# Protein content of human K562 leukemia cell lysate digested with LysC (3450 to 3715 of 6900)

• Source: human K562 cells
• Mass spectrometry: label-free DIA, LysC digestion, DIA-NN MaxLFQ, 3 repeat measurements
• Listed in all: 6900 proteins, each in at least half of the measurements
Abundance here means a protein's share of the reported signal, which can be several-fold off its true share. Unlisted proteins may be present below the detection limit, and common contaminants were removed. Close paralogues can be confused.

• PCF11 [O94913] [17 ppm]
• BRD3 [Q15059] [17 ppm]
• MRFAP1 [Q9Y605] [17 ppm]
• ASCC2 [Q9H1I8] [17 ppm]
• MCUR1 [Q96AQ8] [17 ppm]
• DDRGK1 [Q96HY6] [17 ppm]
• AKAP17A [Q02040] [17 ppm]
• MCU [Q8NE86] [17 ppm]
• FANCD2 [Q9BXW9] [17 ppm]
• CRIPT [Q9P021] [17 ppm]
• PLAA [Q9Y263] [17 ppm]
• ASAH1 [Q13510] [17 ppm]
• PUM1 [Q14671] [17 ppm]
• GEMIN4 [P57678] [17 ppm]
• CORO1A [P31146] [17 ppm]
• BLTP3A [Q6BDS2] [17 ppm]
• UBE2F [Q969M7] [17 ppm]
• GIPC1 [O14908] [17 ppm]
• BCKDHA [P12694] [17 ppm]
• RPS6KB2 [Q9UBS0] [17 ppm]
• ZNF512 [Q96ME7] [16 ppm]
• KDM1B [Q8NB78] [16 ppm]
• SBNO1 [A3KN83] [16 ppm]
• SLC12A6 [Q9UHW9] [16 ppm]
• ERAP1 [Q9NZ08] [16 ppm]
• SRA1 [Q9HD15] [16 ppm]
• POLD3 [Q15054] [16 ppm]
• CDC40 [O60508] [16 ppm]
• CKMT1A [P12532] [16 ppm]
• RLIG1 [Q8N999] [16 ppm]
• GRK2 [P25098] [16 ppm]
• UBR7 [Q8N806] [16 ppm]
• EHMT1 [Q9H9B1] [16 ppm]
• EHMT2 [Q96KQ7] [16 ppm]
• SCLY [Q96I15] [16 ppm]
• ARL2BP [Q9Y2Y0] [16 ppm]
• PEX19 [P40855] [16 ppm]
• GTF2H3 [Q13889] [16 ppm]
• RNGTT [O60942] [16 ppm]
• PCTP [Q9UKL6] [16 ppm]
• ZCCHC10 [Q8TBK6] [16 ppm]
• NSUN6 [Q8TEA1] [16 ppm]
• ATG4C [Q96DT6] [16 ppm]
• RBM6 [P78332] [16 ppm]
• CUSTOS [Q96C57] [16 ppm]
• NUDT3 [O95989] [16 ppm]
• SLC27A2 [O14975] [16 ppm]
• TXNIP [Q9H3M7] [16 ppm]
• EMC1 [Q8N766] [16 ppm]
• FANCI [Q9NVI1] [16 ppm]
• POM121C [A8CG34] [16 ppm]
• MICALL2 [Q8IY33] [16 ppm]
• RAB24 [Q969Q5] [16 ppm]
• PLD3 [Q8IV08] [16 ppm]
• RAPGEF6 [Q8TEU7] [16 ppm]
• HDHD2 [Q9H0R4] [16 ppm]
• YRDC [Q86U90] [16 ppm]
• POLR2J/POLR2J3 [P52435] [16 ppm]
• BICD2 [Q8TD16] [16 ppm]
• PPP4R3A [Q6IN85] [16 ppm]
• YIPF3 [Q9GZM5] [16 ppm]
• ZNF609 [O15014] [16 ppm]
• SDHD [O14521] [16 ppm]
• ERGIC3 [Q9Y282] [16 ppm]
• ZNF143 [P52747] [16 ppm]
• COQ3 [Q9NZJ6] [16 ppm]
• HPS3 [Q969F9] [16 ppm]
• ZC3H7B [Q9UGR2] [16 ppm]
• MCAT [Q8IVS2] [16 ppm]
• HOXB9 [P17482] [16 ppm]
• OTULIN [Q96BN8] [16 ppm]
• PYGL [P06737] [16 ppm]
• COL18A1 [P39060] [16 ppm]
• EMP3 [P54852] [16 ppm]
• CAND2 [O75155] [16 ppm]
• TGFBRAP1 [Q8WUH2] [16 ppm]
• SCAF8 [Q9UPN6] [16 ppm]
• ECSIT [Q9BQ95] [16 ppm]
• UBL7 [Q96S82] [16 ppm]
• ALG13 [Q9NP73] [16 ppm]
• PLXNA1 [Q9UIW2] [16 ppm]
• KRAS [P01116] [16 ppm]
• BAG4 [O95429] [16 ppm]
• GFM2 [Q969S9] [16 ppm]
• SEC24A [O95486] [16 ppm]
• MFN2 [O95140] [16 ppm]
• VIPAS39 [Q9H9C1] [16 ppm]
• KLHDC4 [Q8TBB5] [16 ppm]
• CEBPZOS [A8MTT3] [16 ppm]
• ALKBH5 [Q6P6C2] [16 ppm]
• RABEP1 [Q15276] [16 ppm]
• MAP3K20 [Q9NYL2] [16 ppm]
• CENPC [Q03188] [16 ppm]
• URI1 [O94763] [16 ppm]
• PTPN2 [P17706] [16 ppm]
• SIPA1 [Q96FS4] [16 ppm]
• TWF1 [Q12792] [16 ppm]
• MAGI1 [Q96QZ7] [16 ppm]
• TMEM41A [Q96HV5] [16 ppm]
• CNOT7 [Q9UIV1] [15 ppm]
• RBM5 [P52756] [15 ppm]
• TUBGCP2 [Q9BSJ2] [15 ppm]
• TUT4 [Q5TAX3] [15 ppm]
• RPAP1 [Q9BWH6] [15 ppm]
• FSAF1 [Q8NDD1] [15 ppm]
• YEATS2 [Q9ULM3] [15 ppm]
• TSC22D2 [O75157] [15 ppm]
• NMRAL1 [Q9HBL8] [15 ppm]
• KNTC1 [P50748] [15 ppm]
• GSTZ1 [O43708] [15 ppm]
• PPFIA1 [Q13136] [15 ppm]
• SSX1 [Q16384] [15 ppm]
• AVL9 [Q8NBF6] [15 ppm]
• ERBIN [Q96RT1] [15 ppm]
• CPSF1 [Q10570] [15 ppm]
• OSBPL3 [Q9H4L5] [15 ppm]
• ITPKA [P23677] [15 ppm]
• GTPBP2 [Q9BX10] [15 ppm]
• GCAT [O75600] [15 ppm]
• PRKCI [P41743] [15 ppm]
• DPH2 [Q9BQC3] [15 ppm]
• PIR [O00625] [15 ppm]
• TOR1A [O14656] [15 ppm]
• P3H1 [Q32P28] [15 ppm]
• DESI1 [Q6ICB0] [15 ppm]
• MGME1 [Q9BQP7] [15 ppm]
• TMX2 [Q9Y320] [15 ppm]
• TMOD1 [P28289] [15 ppm]
• EARS2 [Q5JPH6] [15 ppm]
• TGOLN2 [O43493] [15 ppm]
• DUS3L [Q96G46] [15 ppm]
• CEPT1 [Q9Y6K0] [15 ppm]
• MAEA [Q7L5Y9] [15 ppm]
• GTF2H4 [Q92759] [15 ppm]
• LRRC42 [Q9Y546] [15 ppm]
• RBM45 [Q8IUH3] [15 ppm]
• BRPF1 [P55201] [15 ppm]
• CASP9 [P55211] [15 ppm]
• UCK2 [Q9BZX2] [15 ppm]
• PTDSS1 [P48651] [15 ppm]
• TAX1BP1 [Q86VP1] [15 ppm]
• HAUS5 [O94927] [15 ppm]
• KLC2 [Q9H0B6] [15 ppm]
• FAM118A [Q9NWS6] [15 ppm]
• ERC1 [Q8IUD2] [15 ppm]
• MARS2 [Q96GW9] [15 ppm]
• SEC23A [Q15436] [15 ppm]
• AURKB [Q96GD4] [15 ppm]
• ZFYVE16 [Q7Z3T8] [15 ppm]
• PDXDC1 [Q6P996] [15 ppm]
• BAG3 [O95817] [15 ppm]
• GIGYF1 [O75420] [15 ppm]
• MED14 [O60244] [15 ppm]
• ELF1 [P32519] [15 ppm]
• ARFGEF1 [Q9Y6D6] [15 ppm]
• MYC [P01106] [15 ppm]
• PCID2 [Q5JVF3] [15 ppm]
• RRP7A [Q9Y3A4] [15 ppm]
• HERC4 [Q5GLZ8] [15 ppm]
• BRCC3 [P46736] [15 ppm]
• TBCD [Q9BTW9] [15 ppm]
• SATB2 [Q9UPW6] [14 ppm]
• EHD4 [Q9H223] [14 ppm]
• HAUS1 [Q96CS2] [14 ppm]
• MAPK8 [P45983] [14 ppm]
• DENND10 [Q8TCE6] [14 ppm]
• ASDURF [L0R819] [14 ppm]
• RNF5 [Q99942] [14 ppm]
• TYW1 [Q9NV66] [14 ppm]
• ORC4 [O43929] [14 ppm]
• DCP2 [Q8IU60] [14 ppm]
• L2HGDH [Q9H9P8] [14 ppm]
• UQCC1 [Q9NVA1] [14 ppm]
• PDCD7 [Q8N8D1] [14 ppm]
• GNAS [P63092] [14 ppm]
• FADS3 [Q9Y5Q0] [14 ppm]
• GTF2A1 [P52655] [14 ppm]
• FBXO6 [Q9NRD1] [14 ppm]
• TTI2 [Q6NXR4] [14 ppm]
• ERCC2 [P18074] [14 ppm]
• CNTRL [Q7Z7A1] [14 ppm]
• OXSM [Q9NWU1] [14 ppm]
• NMNAT1 [Q9HAN9] [14 ppm]
• TBC1D10B [Q4KMP7] [14 ppm]
• CHD1L [Q86WJ1] [14 ppm]
• VMA22 [Q96NT0] [14 ppm]
• NIPBL [Q6KC79] [14 ppm]
• NFATC2 [Q13469] [14 ppm]
• MFGE8 [Q08431] [14 ppm]
• MYO6 [Q9UM54] [14 ppm]
• ATG16L1 [Q676U5] [14 ppm]
• SMC6 [Q96SB8] [14 ppm]
• ZFP91 [Q96JP5] [14 ppm]
• NDUFAF7 [Q7L592] [14 ppm]
• ABRAXAS2 [Q15018] [14 ppm]
• KYAT1 [Q16773] [14 ppm]
• GNE [Q9Y223] [14 ppm]
• ATXN3 [P54252] [14 ppm]
• TMEM68 [Q96MH6] [14 ppm]
• NDUFV3 [P56181] [14 ppm]
• ARHGAP35 [Q9NRY4] [14 ppm]
• HMG20B [Q9P0W2] [14 ppm]
• HIP1R [O75146] [14 ppm]
• EGLN1 [Q9GZT9] [14 ppm]
• SCIN [Q9Y6U3] [14 ppm]
• NES [P48681] [14 ppm]
• UBE2Q1 [Q7Z7E8] [14 ppm]
• HAUS7 [Q99871] [14 ppm]
• RFK [Q969G6] [14 ppm]
• TAF9 [Q16594] [14 ppm]
• PC [P11498] [14 ppm]
• UTP4 [Q969X6] [14 ppm]
• CCDC90B [Q9GZT6] [14 ppm]
• TAF2 [Q6P1X5] [14 ppm]
• SDSL [Q96GA7] [14 ppm]
• PCBD2 [Q9H0N5] [14 ppm]
• COX11 [Q9Y6N1] [14 ppm]
• RNASEH2B [Q5TBB1] [14 ppm]
• FAM76B [Q5HYJ3] [14 ppm]
• TIPIN [Q9BVW5] [14 ppm]
• PARG [Q86W56] [14 ppm]
• LRIF1 [Q5T3J3] [14 ppm]
• PRKCQ [Q04759] [14 ppm]
• PDCD2 [Q16342] [14 ppm]
• MPHOSPH8 [Q99549] [14 ppm]
• ANO10 [Q9NW15] [14 ppm]
• NT5C2 [P49902] [14 ppm]
• DGCR8 [Q8WYQ5] [14 ppm]
• OS9 [Q13438] [14 ppm]
• NDUFAF1 [Q9Y375] [14 ppm]
• RRAGC [Q9HB90] [14 ppm]
• SLC38A1 [Q9H2H9] [14 ppm]
• NT5C [Q8TCD5] [14 ppm]
• SETD3 [Q86TU7] [14 ppm]
• RRAGB/RRAGA [Q5VZM2] [14 ppm]
• USP20 [Q9Y2K6] [14 ppm]
• NCDN [Q9UBB6] [14 ppm]
• GTF3C6 [Q969F1] [14 ppm]
• CNOT11 [Q9UKZ1] [14 ppm]
• ADPGK [Q9BRR6] [14 ppm]
• PBX2 [P40425] [14 ppm]
• FASTKD2 [Q9NYY8] [14 ppm]
• COMMD9 [Q9P000] [14 ppm]
• ATAD2 [Q6PL18] [14 ppm]
• NUDT16L1 [Q9BRJ7] [13 ppm]
• SWAP70 [Q9UH65] [13 ppm]
• PDE4DIP [Q5VU43] [13 ppm]
• SETDB1 [Q15047] [13 ppm]
• SENP1 [Q9P0U3] [13 ppm]
• RPS6KB1 [P23443] [13 ppm]
• ABCD3 [P28288] [13 ppm]
• WAC [Q9BTA9] [13 ppm]
• ZMIZ1 [Q9ULJ6] [13 ppm]
• COMMD2 [Q86X83] [13 ppm]
• MRPL10 [Q7Z7H8] [13 ppm]
• NFE2 [Q16621] [13 ppm]
• NDC1 [Q9BTX1] [13 ppm]
• MRPS21 [P82921] [13 ppm]
• RREB1 [Q92766] [13 ppm]
• DTNBP1 [Q96EV8] [13 ppm]
• CC2D1A [Q6P1N0] [13 ppm]
• PIK3R4 [Q99570] [13 ppm]
• SH3BP1 [Q9Y3L3] [13 ppm]
• PHC2 [Q8IXK0] [13 ppm]
• RBM7 [Q9Y580] [13 ppm]
• DAG1 [Q14118] [13 ppm]